**SCO3667, Secreted solute-binding protein, Streptomyces coelicolor**

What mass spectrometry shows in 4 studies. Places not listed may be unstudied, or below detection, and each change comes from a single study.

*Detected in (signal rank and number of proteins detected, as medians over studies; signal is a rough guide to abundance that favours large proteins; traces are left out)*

  cultured cells [#810 of 1700 (4 studies, 630 to 960)]

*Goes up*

  strain 2H1A vs wild type [Streptomyces coelicolor colonies grown on SFM agar]: 1.5× (n=3)
  strain 8H1B vs wild type [Streptomyces coelicolor colonies grown on SFM agar]: 1.6× (n=3)